**ANKRD10 Ankyrin repeat domain-containing protein 10 in Homo sapiens**

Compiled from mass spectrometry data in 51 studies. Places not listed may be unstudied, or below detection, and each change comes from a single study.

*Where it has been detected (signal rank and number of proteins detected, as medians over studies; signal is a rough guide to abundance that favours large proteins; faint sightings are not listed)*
• SCaBER cells: #2100 of 5400 (1 study)
• iPSC-derived dopaminergic neurons: #2800 of 8800 (1 study)
• U-937 cells: #2800 of 4400 (2 studies, 1900 to 3700)
• LPS141 cells: #3500 of 6600 (1 study)
• NCI-H660 cells: #4200 of 9500 (1 study)
• lymphoma cell lines: #4100 of 9100 (1 study)
• MM.1S cells: #3600 of 7000 (3 studies, 2500 to 4900)
• K562 cells: #3700 of 7100 (3 studies, 2400 to 5000)
• Jurkat cells: #4000 of 7500 (5 studies, 2800 to 5700)
• HT-29 cells: #4600 of 9400 (2 studies, 3500 to 5700)
• HEK293T cells: #4400 of 8000 (4 studies, 2500 to 5600)
• PL-21 cells: #4000 of 5700 (1 study)
• LS180 cells: #5500 of 11000 (1 study)
• jejunal enteroids: #4500 of 6700 (1 study)
• A375 cells: #4900 of 7900 (2 studies, 3700 to 6100)
• iPSC-derived macrophages: #5400 of 9100 (1 study)
• MV4-11 cells: #4900 of 7400 (1 study)
• induced pluripotent stem cells: #5000 of 7800 (3 studies, 4600 to 5200)
• NCI-H1568 cells: #4800 of 7200 (1 study)
• HEK293 cells: #5600 of 8600 (2 studies, 5600 to 5700)
• embryonic stem cells: #5900 of 8900 (1 study)
• D283 Med cells: #6200 of 9600 (1 study)
• PC-3 cells: #6100 of 9000 (1 study)
• HCT116 cells: #6700 of 9900 (2 studies, 6200 to 7300)
• Huh7 cells: #7400 of 11000 (1 study)

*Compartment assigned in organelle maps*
• cytosol, including cytoskeleton: HCC827 cells, NCI-H322 cells, U251 cells
• nucleus: NCI-H2009 cells, NCI-H727 cells

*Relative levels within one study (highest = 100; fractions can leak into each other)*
• haematopoietic and lymphoid cancer cell lines 100, large intestine cancer cell lines 81, stomach cancer cell lines 66, bone cancer cell lines 64, down to thyroid cancer cells 27
• HCC1187 cells 100, HCC1954 cells 94, BT-549 cells 81, HCC70 cells 72, down to HCC1569 cells 44
• BT-549 cells 100, HCC1937 cells 88, MDA-MB-231 cells 71, MDA-MB-468 cells 68, down to HCC2157 cells 36
• HPB-ALL cells 100, Jurkat cells 74, COG-LL-319h cells 65, REH cells 59, down to CCRF-SB cells 20
• CAL-33 cells 100, Jurkat cells 94, HEK293T cells 34, SK-N-AS cells 30

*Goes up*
• CB039 (24 h) vs DMSO — human HCT-116 colon cancer cells — 2-fold (n=4)
• CB093 (24 h) vs DMSO — human HCT-116 colon cancer cells — 1.6-fold (n=4)
• auxin-induced UPF1 depletion (12 h) vs DMSO — human HCT116 cells with auxin-inducible degron-tagged UPF1 — 1.5-fold (n=3)
• indisulam (24 h) vs DMSO — human HCT116 cells — 14-fold (n=6)
• elesclomol with CuCl2 vs vehicle (DMSO) — human HT-1080 fibrosarcoma cells — 1.9-fold (n=3)
• RSL3 vs vehicle (DMSO) — human HT-1080 fibrosarcoma cells — 1.6-fold (n=3)
• iPSC 201B7 vs parental dermal fibroblasts — human induced pluripotent stem cells 201B7 vs human dermal fibroblasts HDF1388 in culture — 2.4-fold (n=3)
• differentiation day 1 (24 h) vs proliferating myoblasts (day -1) — immortalized human KM155C25 skeletal muscle satellite cells — 4-fold (n=3)
• differentiation day 2 (48 h) vs proliferating myoblasts (day -1) — immortalized human KM155C25 skeletal muscle satellite cells — 1.7-fold (n=3)
• differentiation day 3 (72 h) vs proliferating myoblasts (day -1) — immortalized human KM155C25 skeletal muscle satellite cells — 1.5-fold (n=3)
• differentiation day 4 (96 h) vs proliferating myoblasts (day -1) — immortalized human KM155C25 skeletal muscle satellite cells — 2.2-fold (n=3)
• 1 nM R1881 for 28 h vs DMSO — human VCaP prostate cancer cells after 2 days in hormone-deprived medium — 2.3-fold (n=3)

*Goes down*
• bleomycin (60 ug/mL, 72 h) vs DMSO control — human A549 lung adenocarcinoma cells — 2.6-fold (n=5)
• EBV infection (2 days) vs uninfected — primary B cells isolated from human peripheral blood and cultured — 1.5-fold (n=3)
• EBV infection (4 days) vs uninfected — primary B cells isolated from human peripheral blood and cultured — 1.4-fold (n=3)
• EBV infection (7 days) vs uninfected — primary B cells isolated from human peripheral blood and cultured — 1.5-fold (n=3)
• EBV infection (14 days) vs uninfected — primary B cells isolated from human peripheral blood and cultured — 1.4-fold (n=3)
• cortical organoids (IDMA medium) vs undifferentiated iPSCs — 10-week cortical organoids differentiated from human induced pluripotent stem cells vs human induced pluripotent stem cells (UCLiOO017-A-1 line) — quantified only in iPSC (n=3)
• embryoid body differentiation vs undifferentiated stem cells — embryoid bodies differentiated from human H9 embryonic stem cells vs human H9 embryonic stem cells — 1.5-fold (n=3)
• embryoid body differentiation vs undifferentiated stem cells — embryoid bodies differentiated from human HS980 embryonic stem cells vs human HS980 embryonic stem cells — 1.4-fold (n=3)
• MG132 vs DMSO in cysteine-free medium — human HEK293T cells — 1.5-fold (n=4)
• cysteine-free vs cysteine-containing medium, non-targeting siRNA — human HEK293T cells — 2.3-fold (n=3)
• cysteine-free vs cysteine-containing medium, LRRC58 siRNA — human HEK293T cells — 1.8-fold (n=3)
• PHD2 and GSTP1 double knockout vs control — human HT29 colorectal cancer cells — 1.7-fold (n=3)
• day 2 vs day 0 of neuronal differentiation — H9 human embryonic stem cells differentiating into induced neurons by NGN2 induction — 1.4-fold (n=2)
• day 4 vs day 0 of neuronal differentiation — H9 human embryonic stem cells differentiating into induced neurons by NGN2 induction — 5.7-fold (n=2)
• day 6 vs day 0 of neuronal differentiation — H9 human embryonic stem cells differentiating into induced neurons by NGN2 induction — 4.7-fold (n=2)
• day 8 vs day 0 of neuronal differentiation — H9 human embryonic stem cells differentiating into induced neurons by NGN2 induction — 6.6-fold (n=2); this study has 2 more such comparisons
• day 7 of neuronal induction vs undifferentiated iPSCs — human iPSC-derived cells carrying doxycycline-inducible NGN2, cultured feeder-free — 5-fold (n=3)
• day 14 of neuronal induction vs undifferentiated iPSCs — human iPSC-derived cells carrying doxycycline-inducible NGN2, cultured feeder-free — 4.6-fold (n=3)
• day 4 of differentiation vs day 0 iPSCs — human Ff-I01 iPSCs differentiated into hepatocyte-like cells in 2D culture — 1.9-fold (n=2)
• day 7 of differentiation vs day 0 iPSCs — human Ff-I01 iPSCs differentiated into hepatocyte-like cells in 2D culture — 2.7-fold (n=3)
• day 9 of differentiation vs day 0 iPSCs — human Ff-I01 iPSCs differentiated into hepatocyte-like cells in 2D culture — 2.4-fold (n=3)
• day 11 of differentiation vs day 0 iPSCs — human Ff-I01 iPSCs differentiated into hepatocyte-like cells in 2D culture — 2.8-fold (n=3); this study has 3 more such comparisons
• activation for 6 h vs unstimulated — human Jurkat T cells — 1.5-fold (n=3)
• E14 (1 µM, 18 h) vs DMSO — human MM.1S multiple myeloma cells — 2.3-fold (n=4)
• 500 nM brequinar (7 days) vs DMSO — human PaTu-8902 pancreatic cancer cells — 1.6-fold (n=3)